**Reticulophagy regulator 2 (Retreg2), Rattus norvegicus**

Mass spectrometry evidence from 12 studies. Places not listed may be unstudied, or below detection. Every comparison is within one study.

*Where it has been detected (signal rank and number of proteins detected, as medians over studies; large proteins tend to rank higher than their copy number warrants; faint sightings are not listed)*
  testis	#1600 of 4200 (2 studies, 1200 to 1900)
  cerebral cortex	#2400 of 3900 (1 study)
  spinal cord	#2600 of 3900 (2 studies, 1900 to 3300)
  hippocampus	#4100 of 8000 (3 studies, 2500 to 4200)
  frontal cortex	#4300 of 6700 (1 study)
  cultured neuronal cells	#4200 of 6300 (1 study)
  INS-1E cells	#6100 of 10000 (1 study)

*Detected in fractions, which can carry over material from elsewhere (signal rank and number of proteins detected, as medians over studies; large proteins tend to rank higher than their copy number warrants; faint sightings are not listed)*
  brain, synaptic vesicles	#740 of 3200 (1 study)